**Glra3 – Glycine receptor subunit alpha-3, Mus musculus**

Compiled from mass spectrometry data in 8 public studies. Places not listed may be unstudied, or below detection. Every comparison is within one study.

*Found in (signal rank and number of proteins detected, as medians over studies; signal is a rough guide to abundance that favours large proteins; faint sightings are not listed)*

- neural retina; no. 3000 of 5300 (1 study)
- retina; no. 3600 of 7300 (3 studies, 3400 to 4300)
- thalamus; no. 5300 of 8800 (1 study)

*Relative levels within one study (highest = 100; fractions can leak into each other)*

- tectum 100, striatum 35, hippocampus 29, frontal cortex 28, down to olfactory bulb 21

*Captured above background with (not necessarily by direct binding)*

- pull-downs with anti-gephyrin or control binders from cortex and hippocampus lysates of adult C57BL/6J mice vs pull-downs with control IgG from cortex and hippocampus lysates of adult C57BL/6J mice; anti-gephyrin antibody 3B11 pull-down vs control IgG pull-down: quantified only in 3B11 antibody (n=3, technical repeats)
- pull-downs with anti-gephyrin or control binders from cortex and hippocampus lysates of adult C57BL/6J mice; anti-gephyrin DARPin-hFc 27G2 pull-down vs control DARPin E3_5-hFc pull-down: quantified only in DARPin 27G2 (n=3, technical repeats)

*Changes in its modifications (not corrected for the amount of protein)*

- S370 phosphorylation (Q91XP5): cortex of 4-6 week-old mice; TrkC D240A;D242A knock-in vs wild type: 1.4-fold higher (n=4)